**Pleurotus ostreatus MET3 (Sulfate adenylyltransferase)**

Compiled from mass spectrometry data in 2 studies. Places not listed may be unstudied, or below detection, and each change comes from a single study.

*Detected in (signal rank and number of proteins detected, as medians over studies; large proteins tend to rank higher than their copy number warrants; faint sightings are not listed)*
- cultured cells | #2300 of 3900 (1 study)

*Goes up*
- xylose only vs glucose only as carbon source — Pleurotus ostreatus mycelium grown in submerged culture — 22x (n=2)
- 70% glucose/30% xylose vs glucose only as carbon source — Pleurotus ostreatus mycelium grown in submerged culture — 3x (n=2)